THIC (Hydroxymethylpyrimidine phosphate synthase___(1 of 1) 4.1.99.17 - Phosphomethylpyrimidine synthase), Chlamydomonas reinhardtii [CHLRE_05g240850v5]

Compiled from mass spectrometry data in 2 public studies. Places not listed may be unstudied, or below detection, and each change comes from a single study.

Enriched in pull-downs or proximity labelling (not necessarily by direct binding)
HA-tagged uL5 pull-down (chloramphenicol) vs untagged control pull-down, in anti-HA pull-downs from Chlamydomonas reinhardtii cells: 6.8-fold (n=3)
HA-tagged uS3 pull-down (chloramphenicol) vs wild-type untagged control pull-down, in anti-HA pull-downs from Chlamydomonas reinhardtii cells: 24-fold (n=3)

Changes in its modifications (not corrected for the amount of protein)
S240 phosphorylation (CHLRE_05g240850v5): high light for 24 h vs normal light, in Chlamydomonas reinhardtii cells grown photoautotrophically in TP medium (strains CC-124, CC-125 and CC-4375 IFT46::YFP): 3.8-fold higher (n=12)